PC 18:2_22:5

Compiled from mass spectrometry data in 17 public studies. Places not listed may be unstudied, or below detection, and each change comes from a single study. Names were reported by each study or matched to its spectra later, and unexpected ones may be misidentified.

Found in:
- heart (Mus musculus) — 3 studies
- MDA-MB-231 cells (Homo sapiens) — 2 studies
- dried blood spots (Homo sapiens) — 1 study
- blood serum (Homo sapiens) — 1 study
- MCF-7 cells (Homo sapiens) — 1 study
- A549 cells (Homo sapiens) — 1 study
- adrenal gland (Mus musculus) — 1 study
- skeletal muscle (Mus musculus) — 1 study
- small intestine (Mus musculus) — 1 study
- bone marrow-derived macrophages (Mus musculus) — 1 study
- blood plasma (Mus musculus) — 1 study
- liver (Mus musculus) — 1 study
- KPC cells (Mus musculus) — 1 study
- spleen (Myotis lucifugus) — 1 study
- spleen (Myotis lucifugus with Pseudogymnoascus destructans) — 1 study
- white adipose tissue (Myotis lucifugus) — 1 study
- blood serum (Rattus norvegicus) — 1 study
- gastrocnemius muscle (Rattus norvegicus) — 1 study
- heart (Rattus norvegicus) — 1 study

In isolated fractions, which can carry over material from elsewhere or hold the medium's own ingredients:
- skeletal muscle, mitochondria (Mus musculus) — 1 study

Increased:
- Fads2 knockout vs wild type — adrenal gland of 8-10 week old male C57BL/6J mice — 2.4-fold (n=3)
- TLR3 ligand (24 h) vs untreated — bone marrow-derived macrophages differentiated in culture from C57BL/6J mice — 1.9-fold (n=4)
- TLR3 ligand (48 h) vs untreated — bone marrow-derived macrophages differentiated in culture from C57BL/6J mice — 1.5-fold (n=4)
- Fads2 knockout vs wild type — skeletal muscle of 8-10 week old male C57BL/6J mice — 2.1-fold (n=3)

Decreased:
- high-fat diet for 10 weeks vs chow diet, both in adult mice — blood plasma of male C57BL/6 mice — 2.3-fold (n=10)
- TLR4 ligand (48 h) vs no ligand, both preloaded with acetylated LDL — bone marrow-derived macrophages from male C57BL/6J mice — 1.9-fold (n=4)
- VLCAD knockout vs wild type, both on high-fat diet and fasted — hearts of seven-month-old male mice on a high-fat diet, fasted 24 h — 2.2-fold (n=10)
- 3 µM complex 1 (2 h) vs DMSO — human MDA-MB-231 breast cancer cells — 1.6-fold (n=3)
- 10 µM complex 1 (2 h) vs DMSO — human MDA-MB-231 breast cancer cells — 1.7-fold (n=3)
- 3 µM complex 2 (2 h) vs DMSO — human MDA-MB-231 breast cancer cells — 1.5-fold (n=3)
- 10 µM complex 2 (2 h) vs DMSO — human MDA-MB-231 breast cancer cells — 1.6-fold (n=3)